**PE P-16:1_22:5**

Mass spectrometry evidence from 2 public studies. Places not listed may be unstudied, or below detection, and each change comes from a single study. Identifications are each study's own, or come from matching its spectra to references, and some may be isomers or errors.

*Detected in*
• MIA PaCa-2 cells (Homo sapiens)	1 study
• mPDAC1 cells (Mus musculus)	1 study
• pancreatic cancer cells (Mus musculus)	1 study

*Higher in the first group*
• alpha-eleostearic acid (50 uM, 24 h) vs vehicle, in RPMI, in mouse pancreatic ductal adenocarcinoma mPDAC1 cells cultured in RPMI: 13-fold (n=3)
• alpha-eleostearic acid (50 uM, 24 h) vs vehicle, in TIFM, in mouse pancreatic ductal adenocarcinoma mPDAC1 cells cultured in tumor interstitial fluid medium (TIFM): 18-fold (n=3)
• alpha-eleostearic acid (50 uM, 24 h) vs vehicle, in TIFM plus arginine, in mouse pancreatic ductal adenocarcinoma mPDAC1 cells cultured in TIFM supplemented with arginine (1.149 mM): 12-fold (n=3)
• tung oil-BSA vs fatty acid-free BSA, cells in RPMI, in mouse mPDAC1 pancreatic cancer cells cultured in RPMI: 9.7-fold (n=3)
• tung oil-BSA vs fatty acid-free BSA, cells in TIFM, in mouse mPDAC1 pancreatic cancer cells cultured in TIFM (tumor interstitial fluid medium): 11-fold (n=3)